== Malic enzyme (ME1) in Felis catus ==

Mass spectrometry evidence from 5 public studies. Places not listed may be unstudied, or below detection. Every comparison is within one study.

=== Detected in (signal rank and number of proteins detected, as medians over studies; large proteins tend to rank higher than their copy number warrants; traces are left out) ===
blood serum  #320 of 1600 (1 study)
brain  #530 of 1300 (1 study)
skeletal muscle  #850 of 2100 (1 study)
renal medulla  #990 of 2400 (1 study)
connective tissue  #1200 of 1800 (1 study)
renal cortex  #1500 of 2600 (1 study)
oocytes  #1900 of 3200 (1 study)